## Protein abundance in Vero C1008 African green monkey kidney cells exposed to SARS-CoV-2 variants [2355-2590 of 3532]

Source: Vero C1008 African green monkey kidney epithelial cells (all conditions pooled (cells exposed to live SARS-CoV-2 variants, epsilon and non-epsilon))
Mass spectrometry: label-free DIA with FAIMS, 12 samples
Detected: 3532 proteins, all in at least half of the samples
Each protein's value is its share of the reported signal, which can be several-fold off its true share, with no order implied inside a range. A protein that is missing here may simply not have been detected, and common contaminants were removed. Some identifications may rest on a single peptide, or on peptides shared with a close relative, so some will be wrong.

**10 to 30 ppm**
Iron-sulfur clusters transporter ABCB7, mitochondrial (ABCB7); ATP-binding cassette sub-family F member 2 (ABCF2); Putative protein-lysine deacylase ABHD14B (ABHD14B); Acyl-coenzyme A thioesterase 11 (ACOT11); Acireductone dioxygenase (ADI1); Adenosine kinase (ADK); S-adenosylhomocysteine hydrolase-like protein 1 (AHCYL1/AHCYL2); A-kinase anchor protein 13 (AKAP13); Aldehyde dehydrogenase family 3 member A2 (ALDH3A2); Ankyrin repeat and KH domain-containing protein 1 (ANKHD1).
ADP-ribosylation factor 5 (ARF5); Rho guanine nucleotide exchange factor 28 (ARHGEF28); ADP-ribosylation factor-like protein 2 (ARL2); Set1/Ash2 histone methyltransferase complex subunit ASH2 (ASH2L); Atlastin-3 (ATL3); BAG family molecular chaperone regulator 3 (BAG3); Bromodomain adjacent to zinc finger domain protein 2A (BAZ2A); Basal cell adhesion molecule (BCAM); Pre-mRNA-splicing factor SPF27 (BCAS2); B-cell lymphoma/leukemia 10 (BCL10).
Bcl-2-like protein 13 (BCL2L13); Ribosome biogenesis protein BMS1 homolog (BMS1); Calcium/calmodulin-dependent protein kinase type 1 (CAMK1); Cell division cycle and apoptosis regulator protein 1 (CCAR1); Phosphatidate cytidylyltransferase 2 (CDS2); Cilia- and flagella-associated protein 36 (CFAP36); Craniofacial development protein 1 (CFDP1); Complement factor I (CFI); Chondroitin sulfate synthase 2 (CHPF); Chromosome transmission fidelity protein 18 homolog (CHTF18).
Clathrin interactor 1 (CLINT1); CAP-Gly domain-containing linker protein 2 (CLIP2); Lipid scramblase CLPTM1L (CLPTM1L); 2',3'-cyclic-nucleotide 3'-phosphodiesterase (CNP); Cytochrome c oxidase assembly factor 6 homolog (COA6); Cytochrome c oxidase assembly factor 7 (COA7); Atypical kinase COQ8B, mitochondrial (COQ8B); Serine/threonine-protein phosphatase CPPED1 (CPPED1); Cartilage-associated protein (CRTAP); C-terminal-binding protein 1 (CTBP1).
DDB1- and CUL4-associated factor 1 (DCAF1); Trans-1,2-dihydrobenzene-1,2-diol dehydrogenase (DHDH); Dynein axonemal assembly factor 10 (DNAAF10); Dedicator of cytokinesis protein 1 (DOCK1); Dedicator of cytokinesis protein 5 (DOCK5); Dynein light chain Tctex-type 1 (DYNLT1); Interferon-induced, double-stranded RNA-activated protein kinase (EIF2AK2); Eukaryotic translation initiation factor 4 gamma 3 (EIF4G3); ER membrane protein complex subunit 2 (EMC2); Echinoderm microtubule-associated protein-like 3 (EML3).
Mitochondrial enolase superfamily member 1 (ENOSF1); Transcription and mRNA export factor ENY2 (ENY2); Band 4.1-like protein 3 (EPB41L3); Ephrin type-B receptor 2 (EPHB2); Erbin (ERBIN); General transcription and DNA repair factor IIH helicase/translocase subunit XPB (ERCC3); Protein eva-1 homolog A (EVA1A); Exosome complex component RRP43 (EXOSC8); Protein FAM136A (FAM136A); Protein FAM91A1 (FAM91A1).
FK506-binding protein 15 (FKBP15); Protein furry homolog-like (FRYL); Frataxin, mitochondrial (FXN); UAP56-interacting factor (FYTTD1); Lysosomal acid glucosylceramidase (GBA1); Grancalcin (GCA); Glutamate--cysteine ligase catalytic subunit (GCLC); Gem-associated protein 5 (GEMIN5); Glucose-induced degradation protein 8 homolog (GID8); Glomulin (GLMN).
Mannose-1-phosphate guanylyltransferase catalytic subunit beta (GMPPB); Guanine nucleotide-binding protein subunit alpha-11 (GNA11/GNAQ); Glycerol-3-phosphate dehydrogenase 1-like protein (GPD1L); G-rich sequence factor 1 (GRSF1); Glutathione S-transferase Mu 2 (GSTM2); General transcription factor 3C polypeptide 1 (GTF3C1); Intracellular hyaluronan-binding protein 4 (HABP4); Hepatoma-derived growth factor-related protein 2 (HDGFL2); Haloacid dehalogenase-like hydrolase domain-containing protein 2 (HDHD2); Protein HGH1 homolog (HGH1).
Hepatocyte growth factor-regulated tyrosine kinase substrate (HGS); HLA class I histocompatibility antigen, C alpha chain (HLA-C); Hydroxymethylglutaryl-CoA synthase, cytoplasmic (HMGCS1); Cation-independent mannose-6-phosphate receptor (IGF2R); Interferon regulatory factor 2-binding protein 2 (IRF2BP2); Isovaleryl-CoA dehydrogenase, mitochondrial (IVD); Jupiter microtubule associated homolog 2 (JPT2); Katanin p80 WD40 repeat-containing subunit B1 (KATNB1); Kinesin-like protein KIF21A (KIF21A); Importin subunit alpha-6 (KPNA5/KPNA6).
Ragulator complex protein LAMTOR4 (LAMTOR4); Leucyl-cystinyl aminopeptidase (LNPEP); Leucine-rich repeat and WD repeat-containing protein 1 (LRWD1); Mitogen-activated protein kinase 3 (MAPK3/MAPK1); Methyl-CpG-binding domain protein 2 (MBD2); Mediator of RNA polymerase II transcription subunit 16 (MED16); N(6)-adenosine-methyltransferase catalytic subunit METTL3 (METTL3); Methylated-DNA--protein-cysteine methyltransferase (MGMT); Myosin phosphatase Rho-interacting protein (MPRIP); 3-mercaptopyruvate sulfurtransferase (MPST).
Large ribosomal subunit protein uL22m (MRPL22); Metastasis-associated protein MTA2 (MTA2); Mitochondrial fission process protein 1 (MTFP1); Myeloid-derived growth factor (MYDGF); Mitotic-spindle organizing protein 1 (MZT1); N-alpha-acetyltransferase 25, NatB auxiliary subunit (NAA25); N-alpha-acetyltransferase 40 (NAA40); N-acetyl-D-glucosamine kinase (NAGK); NADH dehydrogenase [ubiquinone] 1 alpha subcomplex subunit 10, mitochondrial (NDUFA10); Serine/threonine-protein kinase Nek9 (NEK9).
Negative elongation factor B (NELFB); Nuclear factor NF-kappa-B p100 subunit (NFKB2); Cysteine desulfurase (NFS1); NHL repeat-containing protein 2 (NHLRC2); Protein Niban 1 (NIBAN1); Nischarin (NISCH); NLR family member X1 (NLRX1); Glycylpeptide N-tetradecanoyltransferase 2 (NMT2); Nitric oxide-associated protein 1 (NOA1); Nucleolar complex protein 4 homolog (NOC4L).
Nucleolar protein 6 (NOL6); Nitric oxide synthase-interacting protein (NOSIP); RNA-binding protein Nova-2 (NOVA2); Cytosolic purine 5'-nucleotidase (NT5C2); Cytosolic Fe-S cluster assembly factor NUBP2 (NUBP2); U8 snoRNA-decapping enzyme (NUDT16); Nuclear pore complex protein Nup214 (NUP214); OCIA domain-containing protein 1 (OCIAD1); Osteoclast-stimulating factor 1 (OSTF1); Proteasomal ATPase-associated factor 1 (PAAF1).
Protein PAT1 homolog 1 (PATL1); Paired box protein Pax-8 (PAX8); Programmed cell death protein 2-like (PDCD2L); Phosducin-like protein 3 (PDCL3); Peptide deformylase, mitochondrial (PDF); Protein disulfide-isomerase A5 (PDIA5); Sister chromatid cohesion protein PDS5 homolog B (PDS5B); Pyridoxal kinase (PDXK); Retrotransposon-derived protein PEG10 (PEG10); Protein pelota homolog (PELO).
Proline-, glutamic acid- and leucine-rich protein 1 (PELP1); Peroxisomal membrane protein 11B (PEX11B); GPI-anchor transamidase component PIGS (PIGS); PIH1 domain-containing protein 1 (PIH1D1); Phosphoinositide 3-kinase regulatory subunit 4 (PIK3R4); Plakophilin-3 (PKP3); 1-phosphatidylinositol 4,5-bisphosphate phosphodiesterase delta-3 (PLCD3); 1-phosphatidylinositol 4,5-bisphosphate phosphodiesterase gamma-1 (PLCG1); Protein PML (PML); Paraneoplastic antigen Ma2 (PNMA2).
DNA-directed RNA polymerase II subunit RPB3 (POLR2C); DNA-directed RNA polymerase II subunit RPB9 (POLR2I); Ribonucleases P/MRP protein subunit POP1 (POP1); Protein phosphatase 1B (PPM1B); Nuclear inhibitor of protein phosphatase 1 (PPP1R8); Serine/threonine-protein phosphatase 4 regulatory subunit 1 (PPP4R1); Serine/threonine-protein phosphatase 4 regulatory subunit 2 (PPP4R2); U4/U6 small nuclear ribonucleoprotein Prp31 (PRPF31); Proteasome subunit beta type-9 (PSMB9); 26S proteasome non-ATPase regulatory subunit 10 (PSMD10).
26S proteasome non-ATPase regulatory subunit 6 (PSMD6); 26S proteasome non-ATPase regulatory subunit 9 (PSMD9); Proteasome assembly chaperone 2 (PSMG2); Pentatricopeptide repeat-containing protein 1, mitochondrial (PTCD1); Receptor-type tyrosine-protein phosphatase alpha (PTPRA); Ras-related protein Rab-32 (RAB32); Rap1 GTPase-GDP dissociation stimulator 1 (RAP1GDS1); Putative RNA-binding protein 15B (RBM15B); RNA-binding protein 33 (RBM33); RCC1-like G exchanging factor-like protein (RCC1L).
ATP-dependent DNA helicase Q1 (RECQL); Replication factor C subunit 3 (RFC3); Regulator of G-protein signaling 3 (RGS3); Chaperone Ric-8A (RIC8A); E3 ubiquitin-protein ligase RNF123 (RNF123); Rho-associated protein kinase 2 (ROCK2); Regulation of nuclear pre-mRNA domain-containing protein 2 (RPRD2); Regulatory-associated protein of mTOR (RPTOR); Phosphatidylinositol-3-phosphatase SAC1 (SACM1L); Deoxynucleoside triphosphate triphosphohydrolase SAMHD1 (SAMHD1).
Saccharopine dehydrogenase-like oxidoreductase (SCCPDH); Splicing factor 1 (SF1); Splicing factor 3B subunit 4 (SF3B4); NAD-dependent protein deacetylase sirtuin-3, mitochondrial (SIRT3); NAD-dependent protein deacylase sirtuin-5, mitochondrial (SIRT5); Superkiller complex protein 8 (SKIC8); Solute carrier family 12 member 4 (SLC12A4); Solute carrier family 12 member 7 (SLC12A7); Solute carrier family 12 member 9 (SLC12A9); Kidney mitochondrial carrier protein 1 (SLC25A30).
Choline transporter-like protein 1 (SLC44A1); SWI/SNF-related matrix-associated actin-dependent regulator of chromatin subfamily A member 1 (SMARCA1); Structural maintenance of chromosomes protein 3 (SMC3); Survival of motor neuron-related-splicing factor 30 (SMNDC1); Spermine synthase (SMS); SNARE-associated protein Snapin (SNAPIN); U2 small nuclear ribonucleoprotein B'' (SNRPB2); Putative small nuclear ribonucleoprotein G-like protein 15 (SNRPGP15/SNRPG); Sorting nexin-1 (SNX1); Sorting nexin-9 (SNX9).
Signal recognition particle receptor subunit alpha (SRPRA); Serine/arginine-rich splicing factor 10 (SRSF10); Hsc70-interacting protein (ST13); STING ER exit protein (STEEP1); Serine/threonine-protein kinase 24 (STK24); STE20/SPS1-related proline-alanine-rich protein kinase (STK39); Syntaxin-3 (STX3); Succinate--CoA ligase [ADP-forming] subunit beta, mitochondrial (SUCLA2); SUN domain-containing protein 1 (SUN1); Synapse-associated protein 1 (SYAP1).
Synaptophysin-like protein 1 (SYPL1); Tubulin-specific chaperone D (TBCD); THO complex subunit 1 (THOC1); THO complex subunit 6 (THOC6); Cytotoxic granule associated RNA binding protein TIA1 (TIA1/TIAL1); Mitochondrial import inner membrane translocase subunit Tim22 (TIMM22); Transportin-2 (TNPO2); E3 ubiquitin-protein ligase TRIM56 (TRIM56); tRNA (guanine(26)-N(2))-dimethyltransferase (TRMT1); tRNA (guanine(27)-N(2))-dimethyltransferase (TRMT1L).
CCA tRNA nucleotidyltransferase 1, mitochondrial (TRNT1); Transformation/transcription domain-associated protein (TRRAP); Ubiquitin-associated protein 2 (UBAP2); Ubiquitin-conjugating enzyme E2 E1 (UBE2E1/UBE2E3); Ubiquitin-like domain-containing CTD phosphatase 1 (UBLCP1); UBX domain-containing protein 7 (UBXN7); Vesicle-associated membrane protein-associated protein B/C (VAPB); Neurosecretory protein VGF (VGF); Vacuolar protein sorting-associated protein 29 (VPS29); Vam6/Vps39-like protein (VPS39).
WD repeat-containing protein 11 (WDR11); WD repeat-containing protein 3 (WDR3); Pre-mRNA-splicing regulator WTAP (WTAP); E3 ubiquitin-protein ligase XIAP (XIAP); Zinc finger protein ZPR1 (ZPR1); Centromere/kinetochore protein zw10 homolog (ZW10).